# YTH domain-containing family protein (ECT5) in Arabidopsis thaliana [A0A1I9LTL9]

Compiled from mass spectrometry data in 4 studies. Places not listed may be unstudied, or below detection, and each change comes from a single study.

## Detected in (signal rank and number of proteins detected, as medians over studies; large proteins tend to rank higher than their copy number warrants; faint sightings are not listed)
shoot [no. 2200 of 3700 (1 study)]
whole plant [no. 4000 of 10000 (1 study)]
seed [no. 3500 of 7800 (1 study)]

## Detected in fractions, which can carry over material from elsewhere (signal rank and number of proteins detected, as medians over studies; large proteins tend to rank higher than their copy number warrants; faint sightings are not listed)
cell suspension culture, soluble fraction [no. 1400 of 6000 (1 study)]